# Streptavidin pull-down of biotin-tagged proteasome subunit β4 (PSMB4) versus untagged control in human HCT116 cells, without crosslinking

Human HCT116 colon carcinoma cells were edited by CRISPR/Cas9 knock-in so that PSMB4, a β subunit of the 20S proteolytic core particle, carries a biotin handle. Lysates from these cells and from unedited cells were captured on streptavidin beads in ATP- and magnesium-containing buffers, which help keep the 26S proteasome intact. No in-cell photo-crosslinking was applied, so only complexes stable enough to survive lysis and washing are recovered.

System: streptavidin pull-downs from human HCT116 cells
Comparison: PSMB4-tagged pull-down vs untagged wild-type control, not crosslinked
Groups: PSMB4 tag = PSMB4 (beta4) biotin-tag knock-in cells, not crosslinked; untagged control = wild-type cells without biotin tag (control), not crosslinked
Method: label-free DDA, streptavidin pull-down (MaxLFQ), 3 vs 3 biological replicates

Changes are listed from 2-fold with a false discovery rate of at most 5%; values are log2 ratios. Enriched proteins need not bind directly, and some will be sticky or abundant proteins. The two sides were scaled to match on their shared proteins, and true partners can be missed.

Of 1744 proteins compared, 64 were enriched.

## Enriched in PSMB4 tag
Gene name,Protein id,Protein,Log2 fold change,Consistent replicates,q
PSMB5,P28074,Proteasome subunit beta type-5,+10.4,3/3,2e-10
PSMB4,P28070,Proteasome subunit beta type-4,+10.3,3/3,1e-10
PSMB6,P28072,Proteasome subunit beta type-6,+10.3,3/3,2e-08
PSMA6,P60900,Proteasome subunit alpha type-6,+10.0,3/3,1e-10
PSMA1,P25786,Proteasome subunit alpha type-1,+10.0,3/3,1e-10
PSMA4,P25789,Proteasome subunit alpha type-4,+9.9,3/3,1e-10
PSMA7,O14818,Proteasome subunit alpha type-7,+9.8,3/3,5e-11
PSMB1,P20618,Proteasome subunit beta type-1,+9.8,3/3,5e-11
PSMB3,P49720,Proteasome subunit beta type-3,+9.7,3/3,2e-09
PSMA3,P25788,Proteasome subunit alpha type-3,+9.6,3/3,5e-11
PSMA5,P28066,Proteasome subunit alpha type-5,+9.3,3/3,3e-10
PSMB2,P49721,Proteasome subunit beta type-2,+9.2,3/3,1e-06
PSMB7,Q99436,Proteasome subunit beta type-7,+8.8,3/3,1e-06
PSMA2,P25787,Proteasome subunit alpha type-2,+8.6,3/3,1e-08
PSMC6,P62333,26S proteasome regulatory subunit 10B,+7.7,3/3,1e-10
PSMD11,O00231,26S proteasome non-ATPase regulatory subunit 11,+7.6,3/3,6e-11
PSMC3,P17980,26S proteasome regulatory subunit 6A,+7.5,3/3,5e-11
PSMD14,O00487,26S proteasome non-ATPase regulatory subunit 14,+7.3,3/3,5e-11
PSMD4,P55036,26S proteasome non-ATPase regulatory subunit 4,+7.3,3/3,5e-11
PSMD8,P48556,26S proteasome non-ATPase regulatory subunit 8,+7.1,3/3,6e-10
PSMD13,Q9UNM6,26S proteasome non-ATPase regulatory subunit 13,+7.1,3/3,1e-10
PSMD1,Q99460,26S proteasome non-ATPase regulatory subunit 1,+7.1,3/3,5e-11
PSMD12,O00232,26S proteasome non-ATPase regulatory subunit 12,+7.0,3/3,1e-10
PSMD6,Q15008,26S proteasome non-ATPase regulatory subunit 6,+6.9,3/3,2e-10
PSMC4,P43686,26S proteasome regulatory subunit 6B,+6.9,3/3,5e-11
PSMD3,O43242,26S proteasome non-ATPase regulatory subunit 3,+6.8,3/3,5e-11
PSMC5,P62195,26S proteasome regulatory subunit 8,+6.7,3/3,5e-11
ADRM1,Q16186,Proteasomal ubiquitin receptor ADRM1,+6.3,3/3,1e-08
PSMC2,P35998,26S proteasome regulatory subunit 7,+5.4,3/3,3e-10
PSMC1,P62191,26S proteasome regulatory subunit 4,+5.1,3/3,1e-10
PSMD2,Q13200,26S proteasome non-ATPase regulatory subunit 2,+5.1,3/3,1e-10
CUL1,Q13616,Cullin-1,+4.1,3/3,4e-08
PSME3,P61289,Proteasome activator complex subunit 3,+3.6,3/3,6e-08
METTL17,Q9H7H0,"Ribosome assembly protein METTL17, mitochondrial",+2.8,3/3,2e-07
PSME4,Q14997,Proteasome activator complex subunit 4,+2.7,3/3,0.0001
CFDP1,Q9UEE9,Craniofacial development protein 1,+2.3,3/3,0.0001
UBE3C,Q15386,Ubiquitin-protein ligase E3C,+2.2,3/3,2e-06
NEDD8,Q15843,Ubiquitin-like protein NEDD8,+1.9,3/3,8e-05
VGF,O15240,Neurosecretory protein VGF,+1.9,3/3,2e-05
DHRS2,Q13268,"Dehydrogenase/reductase SDR family member 2, mitochondrial",+1.7,3/3,6e-05
RBX1,P62877,E3 ubiquitin-protein ligase RBX1,+1.5,3/3,1e-05
TMEM154,Q6P9G4,Transmembrane protein 154,+1.5,3/3,0.0008
IVNS1ABP,Q9Y6Y0,Influenza virus NS1A-binding protein,+1.5,3/3,0.0003
LENG8,Q96PV6,Leukocyte receptor cluster member 8,+1.5,3/3,0.02
TXNL1,O43396,Thioredoxin-like protein 1,+1.4,3/3,4e-05
PRDX3,P30048,"Thioredoxin-dependent peroxide reductase, mitochondrial",+1.3,3/3,0.0004
TGM2,P21980,Protein-glutamine gamma-glutamyltransferase 2,+1.3,3/3,0.0001
SKP1,P63208,S-phase kinase-associated protein 1,+1.3,3/3,3e-06
BCLAF1,Q9NYF8,Bcl-2-associated transcription factor 1,+1.2,3/3,0.0004
NAP1L5,Q96NT1,Nucleosome assembly protein 1-like 5,+1.2,3/3,0.0002
GAA,P10253,Lysosomal alpha-glucosidase,+1.1,3/3,0.002
LOXL2,Q9Y4K0,Lysyl oxidase homolog 2,+1.0,3/3,0.007

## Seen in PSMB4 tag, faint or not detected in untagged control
Gene,Accession,Name,Replicates detected
PSMD7,P51665,26S proteasome non-ATPase regulatory subunit 7,3/3
PSME1,Q06323,Proteasome activator complex subunit 1,3/3
PSME2,Q9UL46,Proteasome activator complex subunit 2,3/3
FBXO7,Q9Y3I1,F-box only protein 7,3/3
PSMG2,Q969U7,Proteasome assembly chaperone 2,3/3
POMP,Q9Y244,Proteasome maturation protein,3/3
PSMG1,O95456,Proteasome assembly chaperone 1,3/3
PSMB9,P28065,Proteasome subunit beta type-9,3/3
PTPN2,P17706,Tyrosine-protein phosphatase non-receptor type 2,3/3
PSMB10,P40306,Proteasome subunit beta type-10,3/3
L3MBTL3,Q96JM7,Lethal(3)malignant brain tumor-like protein 3,3/3
UCHL5,Q9Y5K5,Ubiquitin carboxyl-terminal hydrolase isozyme L5,3/3

All fourteen constitutive α and β core-particle subunits are enriched roughly 400- to 1,300-fold, while the quantified 19S regulatory-particle subunits rise less strongly (about 40- to 210-fold), as expected when a core-particle bait recovers free 20S alongside 26S proteasomes. The core-assembly chaperones PSMG1, PSMG2 and POMP and the immunoproteasome subunits PSMB9 and PSMB10 are detected only with the tag, pointing to capture of assembly intermediates and immunoproteasomes. The alternative caps PA28α/β (PSME1, PSME2) and PA200 (PSME4) also co-purify.